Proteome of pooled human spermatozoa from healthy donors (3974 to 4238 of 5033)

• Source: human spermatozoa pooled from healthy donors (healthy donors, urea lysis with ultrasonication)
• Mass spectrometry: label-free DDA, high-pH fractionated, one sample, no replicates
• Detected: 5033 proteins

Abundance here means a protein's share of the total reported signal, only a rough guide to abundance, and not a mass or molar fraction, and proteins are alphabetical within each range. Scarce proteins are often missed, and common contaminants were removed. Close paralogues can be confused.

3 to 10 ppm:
• ACADL
• ADAD1
• ADO
• AFG2B
• AGPAT2
• AKT3
• ANKLE2
• ANKRD45
• ANTXRL
• AP4M1
• APBB1
• APIP
• ARHGAP44
• ARHGEF10L
• ARHGEF40
• ARL15
• ARL5A
• ARRDC1
• ATG13
• ATG4A
• ATOX1
• ATP8A2
• ATXN2L
• ATXN3L
• AZI2
• BBS2
• BBS7
• BCL2L14
• BCR
• BLOC1S4
• BNIP3L
• BTBD16
• BTBD2
• BUB3
• C11orf52
• C8orf74
• CCDC125
• CCDC159
• CCDC25
• CCDC38
• CCT8L2/CCT8L1P
• CDK18
• CDK2
• CFAP141
• CFAP263
• CFAP299
• CIMAP1B
• CLSTN1
• CLUL1
• CLYBL
• COLEC12
• COMMD4
• CPSF3
• CYP27A1
• CYTH2
• DCAF6
• DDRGK1
• DDX17
• DERL1
• DNAJC19
• DNAJC2
• DTD1
• DYNC2I2
• EEF2K
• EGF
• EIF4B
• ELOVL7
• EMC4
• EMC8
• ENO4
• ENTR1
• EPM2AIP1
• EVI5L
• FAM118B
• FAM209B
• FBXL15
• FBXO22
• FBXO42
• FBXO45
• FCHSD2
• FDX1
• FHIP1A
• FITM2
• FTL
• GEMIN2
• GFM1
• GNPTG
• GOLGA6L1/GOLGA6L6/GOLGA6L22
• GOLGA7
• GOLGB1
• GOLPH3L
• GRSF1
• GRWD1
• GSG1
• GTPBP2
• HDAC1/HDAC2
• HIDE1
• HIKESHI
• HMGB1/HMGB1P1
• HSFY1
• HYAL3
• IFI35
• IFIH1
• INPP1
• INPP5K
• IQCF6
• IQSEC2
• ITGAV
• ITPR1
• LFNG
• LIPH
• LMBRD2
• LMF1
• LMNB1
• LMNB2
• LRGUK
• LYRM7
• MAP2K7
• MAPKAPK3
• MAST3
• MID1
• MINDY2
• MMAA
• MRPL37
• NAA30
• NAGLU
• NCL
• NDUFAF6
• NEK6
• NFXL1
• NHEJ1
• NMI
• NPC1
• NPEPL1
• NPTX2
• OAT
• OCIAD2
• OGFOD3
• OPA3
• OSBPL2
• OTUD7B
• PANK3
• PAPSS1
• PARP12
• PCMTD1
• PDCD5
• PEX1
• PEX3
• PFN4
• PI4K2B
• PIGU
• PIK3CA
• PIK3R2
• PIP5K1C
• PIWIL1
• PJA2
• PLA2G4D
• PLAT
• PLCB1
• PLPP2
• PLSCR3
• POFUT2
• POLDIP2
• PPFIBP2
• PPP1R1B
• PREPL
• PRKCB/PRKCA
• PROM1
• PRRC1
• PSMB10
• PSMG4
• PTDSS1
• PTPRS/PTPRD
• PUM1
• PYCR2
• Q6ZSR9 Uncharacterized protein FLJ45252
• QPCTL
• RAB11FIP5
• RABGAP1L
• RACGAP1
• RANBP6
• RBBP4
• RBM14
• RINT1
• RIOK3
• RNF138
• RNF41
• RPAIN
• SCIN
• SEC16A
• SEPSECS
• SFTPA1/SFTPA2
• SFXN4
• SLC25A40
• SMG8
• SNCA
• SNX30
• SNX33
• SPAST
• SPATA17
• SPEM3
• SPMIP11
• ST6GALNAC4
• STXBP3
• STXBP6
• SUMO1/SUMO1P1
• SYTL5
• TAPBP
• TBC1D2B
• TBC1D5
• TBXAS1
• TEX29
• TEX30
• TFIP11
• TFRC
• TIMM22
• TIMP4
• TK2
• TMBIM6
• TMC5
• TMCC3
• TMEM102
• TMEM134
• TMEM181
• TMEM38B
• TMEM70
• TMEM9B
• TMF1
• TMTC3
• TMUB2
• TNC
• TNFAIP8L1
• TP53I11
• TP53RK
• TRAPPC1
• TRIO
• TRIP4
• TSR1
• TTC8
• TTI2
• TUBA8
• TUBB3
• TUBB4A
• TVP23B/TVP23C
• TYMP
• UBE2J1
• UBL3
• UBQLNL
• UCK2
• UNK
• USP34
• VAMP7
• VPS13D
• VPS54
• VSTM2L
• WDR24
• WNT5A/WNT5B
• WWOX
• XPO5
• YTHDC2
• ZDHHC19
• ZER1
• ZFYVE1
• ZFYVE16
• ZYX